# NAT8L (N-acetylaspartate synthetase), Homo sapiens [Q8N9F0]

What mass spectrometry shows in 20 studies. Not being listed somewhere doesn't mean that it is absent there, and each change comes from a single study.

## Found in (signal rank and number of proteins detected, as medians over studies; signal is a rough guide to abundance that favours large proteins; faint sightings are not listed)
- Purkinje cells; #1300 of 3400 (1 study)
- cerebellum; #2000 of 3700 (1 study)
- temporal cortex; #2500 of 4800 (2 studies, 2200 to 2800)
- perirhinal cortex; #2600 of 4900 (1 study)
- prefrontal cortex; #3500 of 8500 (1 study)
- entorhinal cortex; #2800 of 4800 (1 study)
- frontal cortex; #3100 of 5500 (2 studies, 2200 to 4000)
- dentate gyrus; #3100 of 4900 (1 study)
- hippocampus; #3200 of 5300 (1 study)
- white matter; #3700 of 6900 (1 study)
- CA1 region of hippocampus; #3400 of 5300 (1 study)
- cerebral cortex; #3600 of 5500 (3 studies, 2200 to 3800)
- Flp-In T-REx 293 cells; #5200 of 8300 (1 study)

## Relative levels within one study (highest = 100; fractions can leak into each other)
- HCC1569 cells 100, SK-BR-3 cells 86, BT-549 cells 86, LCC2 cells 70, down to HCC70 cells 50

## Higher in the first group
- human hiPSC-derived Ngn2-induced neurons vs human hiPSCs | Ngn2-induced neurons (18 days) vs hiPSCs | 8.1-fold (n=2)
- human ReNcell neural stem cells differentiated into neurons | day 8 vs day 0 of neuronal induction, 2D culture | 1.7-fold (n=2)
- human ReNcell neural stem cells differentiated into neurons | day 18 vs day 0 of neuronal induction, 2D culture | 1.9-fold (n=2)
- human ReNcell neural stem cells differentiated into neurons | day 8 vs day 0 of neuronal induction, 3D culture | 1.7-fold (n=2)
- human ReNcell neural stem cells differentiated into neurons | day 18 vs day 0 of neuronal induction, 3D culture | 1.9-fold (n=2)

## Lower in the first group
- frontal cortex tissue homogenates from human donors | cerebral amyloid angiopathy vs non-demented controls (Braak 0-3) | 1.8-fold (n=5)
- human HEK cells with inducible His-tagged SPG7 | doxycycline-induced SPG7 E409Q vs uninduced (DMSO) | 2.4-fold (n=5)
- human iPSC-derived cells carrying doxycycline-inducible NGN2, cultured feeder-free | day 7 of neuronal induction vs undifferentiated iPSCs | quantified only in iPSC (n=3)
- human iPSC-derived cells carrying doxycycline-inducible NGN2, cultured feeder-free | day 14 of neuronal induction vs undifferentiated iPSCs | 2.8-fold (n=3)
- in vitro differentiated human SGBS adipocytes | 10 µM TBBPA vs DMSO (8 days) | 2.5-fold (n=4)
- in vitro differentiated human SGBS adipocytes | 10 µM TCBPA vs DMSO (8 days) | 1.9-fold (n=4)

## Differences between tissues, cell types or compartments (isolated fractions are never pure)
- Homo sapiens | primary adipocytes vs stromal vascular fraction | 1.9-fold higher (n=7)